== celf1 – CUGBP Elav-like family member 1 in Danio rerio ==

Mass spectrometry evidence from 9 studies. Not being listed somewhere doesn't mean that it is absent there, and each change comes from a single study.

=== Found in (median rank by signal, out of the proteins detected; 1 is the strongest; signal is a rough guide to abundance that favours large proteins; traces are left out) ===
* retina — no. 400 of 1300 (1 study)
* liver — no. 1400 of 5200 (1 study)
* larval trunk — no. 1600 of 5700 (1 study)
* atrium — no. 1600 of 5300 (1 study)
* ventricle — no. 1800 of 5000 (1 study)
* embryo — no. 2200 of 5700 (2 studies, 790 to 3700)
* larva — no. 2800 of 6000 (1 study)
* sperm — no. 3100 of 4700 (1 study)
* PAC2 cells — no. 3800 of 6400 (1 study)